Gallus gallus Transcription factor 25 (TCF25) [E1C2G1]

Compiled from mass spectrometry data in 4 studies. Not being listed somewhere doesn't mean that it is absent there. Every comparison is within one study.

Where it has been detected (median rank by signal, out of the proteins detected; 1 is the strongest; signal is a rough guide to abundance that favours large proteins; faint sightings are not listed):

DT40 cells [#2200 of 5100 (2 studies, 1700 to 2700)]
bursa of Fabricius (Gallus gallus with Reticuloendotheliosis virus) [#2800 of 5600 (1 study)]

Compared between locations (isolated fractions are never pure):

migrasomes (trypsin) vs cell body, in Gallus gallus embryo cells: 2x lower (n=2)